**Ociad1, OCIA domain-containing protein 1 in Rattus norvegicus**

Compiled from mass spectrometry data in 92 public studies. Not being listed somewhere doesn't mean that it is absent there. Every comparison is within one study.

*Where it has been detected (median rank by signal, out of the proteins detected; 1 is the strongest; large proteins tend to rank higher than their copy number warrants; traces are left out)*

left ventricle; rank 640 of 5400 (1 study)
heart ventricle; rank 400 of 2100 (1 study)
kidney tubules; rank 710 of 5900 (1 study)
heart left ventricle; rank 600 of 3300 (4 studies, 460 to 2000)
right ventricle; rank 590 of 3200 (2 studies, 530 to 640)
left atrium; rank 900 of 5600 (1 study)
glomerulus; rank 990 of 6200 (1 study)
right atrium; rank 960 of 5700 (1 study)
heart; rank 620 of 2100 (13 studies, middle half 420 to 740)
R28 cells; rank 910 of 4200 (1 study)
spermatids; rank 950 of 4200 (1 study)
cerebral cortex; rank 980 of 3900 (1 study)
muscle; rank 600 of 1400 (1 study)
spermatocytes; rank 1100 of 4300 (1 study)
atrial cardiomyocytes; rank 1100 of 4400 (1 study)
liver; rank 970 of 3400 (11 studies, middle half 880 to 1300)
cardiomyocytes; rank 1000 of 3500 (4 studies, 500 to 2100)
skeletal muscle; rank 770 of 1700 (1 study)
spinal cord; rank 1400 of 5500 (4 studies, 1000 to 2600)
cerebellar white matter; rank 1300 of 4900 (1 study)
nucleus accumbens; rank 1500 of 5900 (2 studies, 1200 to 1800)
bone marrow mesenchymal stromal cells; rank 1700 of 7300 (1 study)
kidney; rank 1300 of 4000 (6 studies, 960 to 2300)
primitive heart tube; rank 1800 of 7100 (1 study)
Sertoli cells; rank 1400 of 4400 (1 study)
cerebellum molecular layer; rank 1500 of 5100 (1 study)
frontal cortex; rank 1700 of 5800 (2 studies, 740 to 2700)
brain; rank 1300 of 3000 (6 studies, 900 to 1800)
primary hepatocytes; rank 1100 of 2200 (1 study)
testis; rank 1300 of 3000 (4 studies, 1100 to 2700)
heart primordium; rank 2000 of 7200 (1 study)
NR8383 cells; rank 1900 of 6000 (1 study)
hippocampus; rank 1700 of 4400 (9 studies, middle half 1300 to 2000)
prostate; rank 1600 of 3900 (1 study)
neocortex; rank 1500 of 3300 (1 study)
spleen; rank 1400 of 2600 (1 study)
submandibular gland; rank 1800 of 4700 (1 study)
cortical neurons; rank 1600 of 3300 (2 studies, 1300 to 1900)
RCS cells; rank 1700 of 3400 (1 study)
medial amygdala; rank 2000 of 4500 (1 study)
ovary; rank 1500 of 2400 (1 study)
trigeminal ganglion; rank 2200 of 4800 (1 study)
cardiomyocyte-neuron co-culture; rank 1600 of 2500 (1 study)
oligodendrocyte precursor cells; rank 1900 of 3400 (1 study)
neurointermediate lobe of pituitary; rank 2900 of 7400 (2 studies, 2200 to 3700)
INS-1E cells; rank 3500 of 10000 (1 study)
INS-1 832/13 cells; rank 2000 of 3200 (1 study)
cultured neuronal cells; rank 2900 of 6300 (1 study)
lateral septum; rank 2200 of 3800 (1 study)
PC12 cells; rank 2400 of 3600 (1 study)
lung; rank 2900 of 5100 (3 studies, 1400 to 3100)
astrocytes; rank 2500 of 3700 (1 study)
medial prefrontal cortex; rank 2800 of 4500 (1 study)
INS-1 cells; rank 3200 of 4600 (1 study)

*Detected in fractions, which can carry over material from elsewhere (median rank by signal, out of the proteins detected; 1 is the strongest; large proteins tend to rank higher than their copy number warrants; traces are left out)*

right ventricle, mitochondria; rank 340 of 2500 (1 study)
cardiomyocytes, membranes and myofilaments; rank 400 of 1500 (1 study)
L6 myoblasts, membranes; rank 1200 of 6200 (1 study)
liver, microsomes; rank 1200 of 5400 (1 study)
hippocampus, synaptoneurosomes; rank 970 of 3800 (1 study)
INS-1E cells, nucleus; rank 2400 of 9300 (1 study)
INS-1E cells, membranes; rank 2500 of 9300 (1 study)

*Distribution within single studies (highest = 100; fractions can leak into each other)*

right ventricle 100, left ventricle 89, left atrium 53, right atrium 46
heart 100, liver 60, brain 44, skeletal muscle 38, down to spleen 13
angiotumoroids 100, microvascular fragment spheroids 59, tumor cell spheroids 48
fractions of INS-1E cells: nucleus 100, membranes 76, whole 50, cytoplasm 6

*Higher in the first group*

angiotumoroid (tumor cells plus microvascular fragments) vs tumor cell spheroid — angiotumoroids of primary rat breast tumor cells co-cultured with adipose-derived microvascular fragments in low-attachment culture vs spheroids of primary rat breast tumor cells grown in low-attachment culture — 1.9-fold (n=4)
angiotumoroid (tumor cells plus microvascular fragments) vs microvascular fragment spheroid — angiotumoroids of primary rat breast tumor cells co-cultured with adipose-derived microvascular fragments in low-attachment culture vs spheroids of rat adipose-derived microvascular fragments grown in low-attachment culture — 1.7-fold (n=4)

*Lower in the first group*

thapsigargin 200 nM (16 h) vs untreated — rat INS-1E insulinoma cells — 1.4-fold (n=2)
7-day myotubes vs undifferentiated myoblasts — membrane-enriched fraction of rat L6 myoblast cell line differentiated into myotubes — 1.5-fold (n=3)
Tbx18 transduction vs GFP transduction — neonatal rat ventricular myocytes in culture — 1.5-fold (n=5)

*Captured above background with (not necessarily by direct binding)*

UV crosslinking vs no UV, after pacSph labelling — streptavidin pull-downs of pacSph-labelled sphingolipid-protein complexes from Sgpl1-knockout rat Ins1E cells — 4.5-fold (n=4, technical repeats)

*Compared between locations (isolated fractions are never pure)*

cytoplasm vs total lysate — Rattus norvegicus INS-1E cells — 10-fold lower (n=3)
nucleus vs total lysate — Rattus norvegicus INS-1E cells — 1.7-fold higher (n=3)
kidney vs lung — Rattus norvegicus — 2.7-fold higher (n=8, technical repeats)
tubules vs glomeruli, after ex vivo perifusion — Rattus norvegicus — 2.2-fold higher (n=3)
left atrium vs left ventricle — heart tissue of rats — 1.7-fold lower (n=3)
lung vs kidney — Rattus norvegicus — 1.9-fold lower (n=4)
skeletal muscle vs liver, both fresh frozen — Rattus norvegicus — 1.6-fold higher (n=4)
right atrium vs right ventricle — heart tissue of rats — 1.9-fold lower (n=3)
skeletal muscle vs heart — Rattus norvegicus — 2.2-fold lower (n=8, technical repeats)
testis vs liver — Rattus norvegicus — 1.6-fold lower (n=3)

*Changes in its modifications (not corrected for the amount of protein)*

S198 phosphorylation (Q5XIG4): hyperosmotic stress vs untreated — differentiated rat L6 myotubes — 3.3-fold higher (n=3)